## gpmI 2,3-bisphosphoglycerate-independent phosphoglycerate mutase, Escherichia coli

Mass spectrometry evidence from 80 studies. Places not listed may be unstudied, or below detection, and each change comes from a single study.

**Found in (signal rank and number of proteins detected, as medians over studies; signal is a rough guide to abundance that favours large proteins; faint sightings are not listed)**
* cultured cells (Escherichia coli with Eggerthella lenta) | #79 of 1300 (1 study)
* cultured cells (Escherichia coli with Escherichia virus T7) | #210 of 2700 (1 study)
* adhered cells | #130 of 1000 (1 study)
* cultured cells (Escherichia coli with Escherichia phage hildybeyeler) | #240 of 2400 (1 study)
* cultured cells | #220 of 1600 (67 studies, middle half 150 to 390)
* biofilm | #290 of 2100 (2 studies, 190 to 380)
* biofilm (Proteus mirabilis with Escherichia coli) | #750 of 5300 (1 study)
* biofilm (Proteus mirabilis with Escherichia coli with Enterococcus faecalis) | #1300 of 5700 (1 study)
* cultured cells (Escherichia coli with Piromyces finnis) | #880 of 1600 (1 study)
* SNU-C5 cells (Homo sapiens with Escherichia coli) | #4100 of 9100 (1 study)

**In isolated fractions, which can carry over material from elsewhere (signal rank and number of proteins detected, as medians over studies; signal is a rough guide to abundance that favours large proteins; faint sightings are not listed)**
* culture medium (Escherichia phage lambda with Escherichia coli) | #160 of 1500 (1 study)
* cultured cells, membrane vesicles, gradient fraction 8 | #200 of 2000 (1 study)
* cultured cells, membrane vesicles | #170 of 1500 (1 study)
* cultured cells, extracellular vesicles | #130 of 750 (1 study)
* cultured cells, membrane vesicles, gradient fraction 10 | #180 of 1100 (1 study)
* cultured cells, 20S particles | #180 of 1100 (1 study)
* cultured cells, 30S ribosomal particles | #190 of 1000 (1 study)
* cultured cells, membrane vesicles, gradient fraction 7 | #270 of 2000 (1 study)
* cultured cells, membrane vesicles, gradient fraction 11 | #270 of 1900 (1 study)
* cultured cells, OOPS interphase | #210 of 1100 (1 study)
* cultured cells, membranes | #320 of 2000 (1 study)
* cultured cells, insoluble fraction | #320 of 1900 (3 studies, 290 to 390)
* cultured cells, membrane vesicles, gradient fraction 6 | #340 of 2000 (1 study)
* cultured cells, membrane vesicles, gradient fraction 5 | #450 of 2000 (1 study)
* cultured cells, membrane vesicles, gradient fraction 4 | #530 of 2000 (1 study)
* cultured cells, soluble fraction | #550 of 2100 (1 study)

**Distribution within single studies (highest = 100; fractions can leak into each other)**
* fractions of cultured cells: membrane vesicles, gradient fraction 8 100, membrane vesicles 92, membrane vesicles, gradient fraction 7 76, membrane vesicles, gradient fraction 10 73, down to membrane vesicles, gradient fraction 3 41
* fractions of cultured cells: Tris-soluble fraction 100

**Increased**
* Escherichia coli cells; pta mutant vs wild type: 1.6x (n=3)
* Escherichia coli K-12 cells growing in LB; 90 min outgrowth vs stationary phase (0 min): 3.9x (n=2)
* Escherichia coli K-12 DH5α cells grown in M9LB medium; early stationary phase vs exponential phase: 1.7x (n=3)
* Escherichia coli K-12 MG1655 cultures; lon E240K suppressor vs rnpA49 parent, both at 30 C: 1.3x (n=2)
* Escherichia coli K-12 MG1655 cultures; 5x rnpA49 amplification vs rnpA49 parent, both at 30 C: 1.4x (n=2)
* engineered fermentation-deficient Escherichia coli CM15 strain expressing the rBOX fatty-alcohol pathway, grown on glucose in M9 medium; evolved clones after 18 rounds of adaptive evolution vs starting unevolved strain: 1.6x (n=3)
* human SNU-C5 colorectal cancer cells; EPEC-0 infection (2 h) vs uninfected: 15x (n=2)
* human SNU-C5 colorectal cancer cells; EPEC-1 infection (2 h) vs uninfected: 76x (n=2)
* human SNU-C5 colorectal cancer cells; EPEC-2 infection (2 h) vs uninfected: 68x (n=2)
* human SNU-C5 colorectal cancer cells; EPEC-1 TirAA infection (2 h) vs uninfected: 100x (n=2)

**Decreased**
* Escherichia coli K-12 MG1655 cells; L31 deletion vs wild type: 1.5x (n=3)
* Escherichia coli MG1655 cells grown in LB; dnaKJ deletion vs wild type: 1.9x (n=2)
* Escherichia coli MG1655 cells grown in LB; dnaKJ and lon deletion vs wild type: 1.7x (n=2)
* Escherichia coli clinical strain MS14384 cells; human serum vs RPMI medium, 2 h: 1.6x (n=6)
* Escherichia coli clinical strain MS14387 cells; human serum vs RPMI medium, 2 h: 1.6x (n=6)
* uropathogenic Escherichia coli CFT073 cells grown in MOPS glucose minimal medium; fur deletion vs wild type, anaerobic growth: 2x (n=3)
* uropathogenic Escherichia coli CFT073 cells grown in MOPS glucose minimal medium; aerobic vs anaerobic growth, wild type: 4.1x (n=3)
* Escherichia coli K-12 DH5α cells grown in M9LB medium; exponential phase vs lag phase: 1.3x (n=3)

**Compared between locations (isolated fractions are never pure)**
* Escherichia coli K-12 MG1655 cells grown in LB to early stationary phase; Tris/Triton X-100-soluble fraction vs Tris-soluble fraction: quantified only in Tris-soluble (n=3)